## Proximity partners of SARS-CoV and SARS-CoV-2 nsp1 in human HEK293 cells by BioID2 labeling

Nonstructural protein 1 (nsp1) of SARS coronaviruses shuts down host gene expression by lodging in the ribosome and blocking translation of host mRNAs. To find host proteins near nsp1 in living cells, nsp1 from SARS-CoV or SARS-CoV-2 was fused to BioID2 and transiently expressed in HEK293 cells. BioID2 is a promiscuous biotin ligase that tags nearby proteins when biotin is added. The tagged proteins were captured on streptavidin beads and compared with pull-downs from cells expressing BioID2-HA alone, with the two nsp1 versions treated together as one group.

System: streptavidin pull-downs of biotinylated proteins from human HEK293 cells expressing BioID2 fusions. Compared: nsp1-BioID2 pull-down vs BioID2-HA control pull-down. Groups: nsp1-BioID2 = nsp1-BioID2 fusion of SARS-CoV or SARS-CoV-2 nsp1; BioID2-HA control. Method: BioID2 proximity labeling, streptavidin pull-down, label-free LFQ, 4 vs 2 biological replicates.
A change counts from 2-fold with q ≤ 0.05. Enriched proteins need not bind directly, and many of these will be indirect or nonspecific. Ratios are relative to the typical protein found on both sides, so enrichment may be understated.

Of 1053 proteins compared, 156 were enriched.

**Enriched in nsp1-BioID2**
Symbol	Protein name	Factor	Replicates agreeing
PPIL1	Peptidyl-prolyl cis-trans isomerase-like 1	45-fold	4/4
CPSF2	Cleavage and polyadenylation specificity factor subunit 2	22-fold	4/4
CSNK2A1/CSNK2A3	Casein kinase II subunit alpha	21-fold	4/4
ANXA2/ANXA2P2	Annexin A2	17-fold	4/4
SF3B6	Splicing factor 3B subunit 6	17-fold	4/4
CORO1B	Coronin-1B	17-fold	4/4
CSNK2A2	Casein kinase II subunit alpha'	15-fold	4/4
DDX46	Probable ATP-dependent RNA helicase DDX46	14-fold	4/4
G3BP2	Ras GTPase-activating protein-binding protein 2	13-fold	4/4
NPM1	Nucleophosmin	12-fold	4/4
PPP1CA	Serine/threonine-protein phosphatase PP1-alpha catalytic subunit	11-fold	4/4
AFDN	Afadin	11-fold	4/4
SEPTIN7	Septin-7	10-fold	4/4
PRKAR2A	cAMP-dependent protein kinase type II-alpha regulatory subunit	9.9-fold	4/4
SNW1	SNW domain-containing protein 1	9.9-fold	4/4
SEC23B	Protein transport protein Sec23B	9.6-fold	4/4
PAICS	Bifunctional phosphoribosylaminoimidazole carboxylase/phosphoribosylaminoimidazole succinocarboxamide synthetase	9.5-fold	4/4
THRAP3	Thyroid hormone receptor-associated protein 3	9.4-fold	4/4
CORO1C	Coronin-1C	9.4-fold	4/4
SARS1	Serine--tRNA ligase, cytoplasmic	9.2-fold	4/4
GEMIN5	Gem-associated protein 5	9.1-fold	4/4
STRAP	Serine-threonine kinase receptor-associated protein	8.9-fold	4/4
RAE1	mRNA export factor RAE1	8.6-fold	4/4
INTS1	Integrator complex subunit 1	8.6-fold	4/4
G3BP1	Ras GTPase-activating protein-binding protein 1	8.6-fold	4/4
SEPTIN11	Septin-11	8.4-fold	4/4
ACTR3	Actin-related protein 3	7.8-fold	4/4
MTA1	Metastasis-associated protein MTA1	7.8-fold	4/4
SEPTIN2	Septin-2	7.6-fold	4/4
ARPC4	Actin-related protein 2/3 complex subunit 4	7.6-fold	4/4
ACTR2	Actin-related protein 2	7.5-fold	4/4
PPP1R12A	Protein phosphatase 1 regulatory subunit 12A	7.4-fold	4/4
DPYSL2	Dihydropyrimidinase-related protein 2	7.3-fold	4/4
SART3	Spliceosome associated factor 3, U4/U6 recycling protein	7.2-fold	4/4
PRPF3	U4/U6 small nuclear ribonucleoprotein Prp3	7.2-fold	4/4
MTMR9	Myotubularin-related protein 9	6.9-fold	4/4
MAP4	Microtubule-associated protein 4	6.8-fold	4/4
RBBP4	Histone-binding protein RBBP4	6.7-fold	4/4
WARS1	Tryptophan--tRNA ligase, cytoplasmic	6.6-fold	4/4
TNIK	TRAF2 and NCK-interacting protein kinase	6.5-fold	4/4
PSPC1	Paraspeckle component 1	6.4-fold	4/4
PRPF40A	Pre-mRNA-processing factor 40 homolog A	6.4-fold	4/4
KPNA4	Importin subunit alpha-3	6.3-fold	4/4
FUBP1	Far upstream element-binding protein 1	6.2-fold	4/4
BAZ1B	Tyrosine-protein kinase BAZ1B	5.8-fold	4/4
RUVBL1	RuvB-like 1	5.8-fold	4/4
TJP2	Tight junction protein 2	5.8-fold	4/4
ARPC3	Actin-related protein 2/3 complex subunit 3	5.7-fold	4/4
IRAK1	Interleukin-1 receptor-associated kinase 1	5.5-fold	4/4
ARID3B	AT-rich interactive domain-containing protein 3B	5.5-fold	4/4
WDR75	WD repeat-containing protein 75	5.3-fold	4/4
CDC5L	Cell division cycle 5-like protein	5.2-fold	4/4
RAB3GAP1	Rab3 GTPase-activating protein catalytic subunit	5.1-fold	4/4
DPYSL5	Dihydropyrimidinase-related protein 5	5.1-fold	4/4
CPSF1	Cleavage and polyadenylation specificity factor subunit 1	5-fold	4/4
EIF4G3	Eukaryotic translation initiation factor 4 gamma 3	4.9-fold	4/4
CCT5	T-complex protein 1 subunit epsilon	4.8-fold	4/4
CCAR1	Cell division cycle and apoptosis regulator protein 1	4.8-fold	4/4
RBM25	RNA-binding protein 25	4.7-fold	4/4
RUVBL2	RuvB-like 2	4.6-fold	4/4
WDHD1	WD repeat and HMG-box DNA-binding protein 1	4.6-fold	4/4
ATXN2	Ataxin-2	4.5-fold	4/4
CDK11B/CDK11A	Cyclin-dependent kinase 11B	4.3-fold	4/4
PSMC6	26S proteasome regulatory subunit 10B	4.3-fold	4/4
PRPF19	Pre-mRNA-processing factor 19	4.3-fold	4/4
SETD1A	Histone-lysine N-methyltransferase SETD1A	4.1-fold	4/4
RNF2	E3 ubiquitin-protein ligase RING2	3.9-fold	4/4
EEF1G	Elongation factor 1-gamma	3.9-fold	4/4
RBBP7	Histone-binding protein RBBP7	3.9-fold	4/4
ATXN2L	Ataxin-2-like protein	3.8-fold	4/4
BUB3	Mitotic checkpoint protein BUB3	3.8-fold	4/4
GMPS	GMP synthase [glutamine-hydrolyzing]	3.8-fold	4/4
PARN	Poly(A)-specific ribonuclease PARN	3.8-fold	4/4
AARSD1	Alanyl-tRNA editing protein Aarsd1	3.8-fold	4/4
CCT8	T-complex protein 1 subunit theta	3.8-fold	4/4
CPSF7	Cleavage and polyadenylation specificity factor subunit 7	3.7-fold	4/4
SMCHD1	Structural maintenance of chromosomes flexible hinge domain-containing protein 1	3.7-fold	4/4
SFPQ	Splicing factor, proline- and glutamine-rich	3.6-fold	4/4
DDX1	ATP-dependent RNA helicase DDX1	3.6-fold	4/4
VCP	Transitional endoplasmic reticulum ATPase	3.4-fold	4/4
EIF3B	Eukaryotic translation initiation factor 3 subunit B	3.4-fold	4/4
HDAC2	Histone deacetylase 2	3.3-fold	4/4
CCDC6	Coiled-coil domain-containing protein 6	3-fold	4/4
U2SURP	U2 snRNP-associated SURP motif-containing protein	3-fold	4/4
HSPA1A/HSPA1B	Heat shock 70 kDa protein 1A	2.8-fold	4/4
NYNRIN	Protein NYNRIN	2.7-fold	4/4

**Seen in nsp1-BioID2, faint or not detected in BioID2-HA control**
Symbol	Description	Replicates detected
RSBN1	Lysine-specific demethylase 9	4/4
CRYBG3	Very large A-kinase anchor protein	4/4
EXOSC3	Exosome complex component RRP40	4/4
RPP25L	Ribonuclease P protein subunit p25-like protein	4/4
CWC27	Spliceosome-associated protein CWC27 homolog	4/4
RAB10	Ras-related protein Rab-10	4/4
BORCS5	BLOC-1-related complex subunit 5	4/4
LRWD1	Leucine-rich repeat and WD repeat-containing protein 1	4/4
SEC13	Protein SEC13 homolog	4/4
PPP1R8	Nuclear inhibitor of protein phosphatase 1	4/4
ZC3H13	Zinc finger CCCH domain-containing protein 13	4/4
CDC42	Cell division control protein 42 homolog	4/4
PPP1R2/PPP1R2B	Protein phosphatase inhibitor 2	4/4
RRP7A	Ribosomal RNA-processing protein 7 homolog A	4/4
INTS14	Integrator complex subunit 14	4/4
ARPC5L	Actin-related protein 2/3 complex subunit 5-like protein	4/4
CACTIN	Splicing factor Cactin	4/4
GINS2	DNA replication complex GINS protein PSF2	4/4
TMEM11	Transmembrane protein 11, mitochondrial	4/4
PPIL3	Peptidyl-prolyl cis-trans isomerase-like 3	4/4
ELP5	Elongator complex protein 5	4/4
NSFL1C	NSFL1 cofactor p47	4/4
FAM50A	Protein FAM50A	4/4
TADA1	Transcriptional adapter 1	4/4
IST1	IST1 homolog	4/4
BLOC1S2	Biogenesis of lysosome-related organelles complex 1 subunit 2	4/4
MBD3	Methyl-CpG-binding domain protein 3	4/4
TOP3B	DNA topoisomerase 3-beta-1	4/4
AGO1	Protein argonaute-1	4/4
SEC11A/SEC11B	Signal peptidase complex catalytic subunit SEC11A	4/4
GOLGA5	Golgin subfamily A member 5	4/4
PRKAA2	5'-AMP-activated protein kinase catalytic subunit alpha-2	4/4
WDR44	WD repeat-containing protein 44	4/4
IFT22	Intraflagellar transport protein 22 homolog	4/4
NADK	NAD kinase	4/4
KIAA0319L	Dyslexia-associated protein KIAA0319-like protein	4/4
PDZD11	PDZ domain-containing protein 11	4/4
NDE1	Nuclear distribution protein nudE homolog 1	4/4
PIP4K2C	Phosphatidylinositol 5-phosphate 4-kinase type-2 gamma	4/4
DHX36	ATP-dependent DNA/RNA helicase DHX36	4/4
SRSF11	Serine/arginine-rich splicing factor 11	4/4
MED1	Mediator of RNA polymerase II transcription subunit 1	4/4
UQCRFS1/UQCRFS1P1	Cytochrome b-c1 complex subunit Rieske, mitochondrial	4/4
SEPTIN10	Septin-10	4/4
SPECC1L	Cytospin-A	4/4
NPLOC4	Nuclear protein localization protein 4 homolog	4/4
SNX9	Sorting nexin-9	4/4
PPP1R10	Serine/threonine-protein phosphatase 1 regulatory subunit 10	4/4
TWF2	Twinfilin-2	4/4
ANKRD28	Serine/threonine-protein phosphatase 6 regulatory ankyrin repeat subunit A	4/4
LEO1	RNA polymerase-associated protein LEO1	4/4
RAP2B	Ras-related protein Rap-2b	4/4
PSMA2	Proteasome subunit alpha type-2	4/4
HSPE1	10 kDa heat shock protein, mitochondrial	4/4
UBXN4	UBX domain-containing protein 4	4/4
SCO2	Protein SCO2 homolog, mitochondrial	4/4
CUTC	Copper homeostasis protein cutC homolog	4/4
MIB1	E3 ubiquitin-protein ligase MIB1	4/4
RANBP9	Ran-binding protein 9	4/4
VCPIP1	Deubiquitinating protein VCPIP1	4/4
WASL	Actin nucleation-promoting factor WASL	4/4
RBM12	RNA-binding protein 12	4/4
ARL1	ADP-ribosylation factor-like protein 1	4/4
NKTR	NK-tumor recognition protein	4/4
EHBP1	EH domain-binding protein 1	4/4
NEDD1	Protein NEDD1	4/4
DNAAF10	Dynein axonemal assembly factor 10	4/4
REPS1	RalBP1-associated Eps domain-containing protein 1	4/4
PPP1R9B	Neurabin-2	4/4
RAB39A	Ras-related protein Rab-39A	4/4

The stress granule nucleators G3BP1 and G3BP2 are enriched with nsp1, along with pre-mRNA processing factors such as the cleavage and polyadenylation subunit CPSF2, the splicing proteins SF3B6, DDX46, SNW1 and CWC27, and the exosome subunit EXOSC3 (seen only with nsp1). Both catalytic subunits of casein kinase 2 (CSNK2A1 and CSNK2A2) and the PP1 catalytic subunit PPP1CA also stand out. Proximity labeling reports proteins within a few nanometres of the bait during the labeling period, so enrichment does not prove direct binding.